Title: spp-18 SaPosin-like Protein family in Caenorhabditis elegans [A0A061AKY5]

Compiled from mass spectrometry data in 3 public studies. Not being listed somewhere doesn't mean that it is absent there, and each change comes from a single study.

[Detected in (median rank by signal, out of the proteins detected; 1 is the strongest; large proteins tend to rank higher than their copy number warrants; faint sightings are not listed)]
- whole body — rank 2400 of 4900 (2 studies, 1600 to 3300)

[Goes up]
- UV-B (60 mJ/cm2, 6 h) vs mock treatment — whole L1 larvae of Caenorhabditis elegans (wild type N2) — 3.7x (n=5)
- UV-B (60 mJ/cm2, 6 h) vs mock treatment — whole L1 larvae of Caenorhabditis elegans lin-52(n771) mutants — 2.4x (n=5)